Title: RBX1, ring-box 1, E3 ubiquitin protein ligase, Equus caballus

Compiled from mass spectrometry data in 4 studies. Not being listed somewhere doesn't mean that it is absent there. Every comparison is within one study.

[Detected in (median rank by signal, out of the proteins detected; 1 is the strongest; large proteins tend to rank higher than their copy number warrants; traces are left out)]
left atrium | rank 1500 of 3100 (3 studies, 1200 to 2700)
myofibroblasts | rank 1600 of 3200 (1 study)
right atrium | rank 2000 of 3900 (2 studies, 1600 to 2500)
left ventricle | rank 2100 of 3600 (2 studies, 1500 to 2700)
right ventricle | rank 2700 of 4600 (1 study)